Title: FHL5 (Four and a half LIM domains protein 5), Homo sapiens [Q5TD97]

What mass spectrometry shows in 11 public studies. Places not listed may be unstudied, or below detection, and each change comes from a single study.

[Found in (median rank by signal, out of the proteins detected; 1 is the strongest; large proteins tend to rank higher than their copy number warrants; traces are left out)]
femoral artery; no. 480 of 3600 (1 study)
sperm; no. 2200 of 5000 (4 studies, 1800 to 3000)
thoracic aorta; no. 3500 of 6800 (1 study)
synovial membrane; no. 4000 of 7000 (1 study)

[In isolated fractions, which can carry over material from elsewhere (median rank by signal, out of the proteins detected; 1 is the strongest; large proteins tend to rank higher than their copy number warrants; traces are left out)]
cerebral cortex, microvessels; no. 1200 of 6100 (1 study)

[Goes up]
rosiglitazone vs solvent control, in adipocytes differentiated in culture from stromal vascular fraction cells of human subcutaneous adipose tissue: 21-fold (n=7)

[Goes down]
development group (neonates and infants) vs children and adults, in brain microvessels isolated from post-mortem human cortex: 7.3-fold (n=10)
lung tumor vs normal tumor-adjacent tissue, in lung tissue of non-small cell lung cancer patients: 2.5-fold (n=25)
large cell carcinoma vs adenocarcinoma, in early-stage non-small cell lung cancer tumours: 1.9-fold (n=22)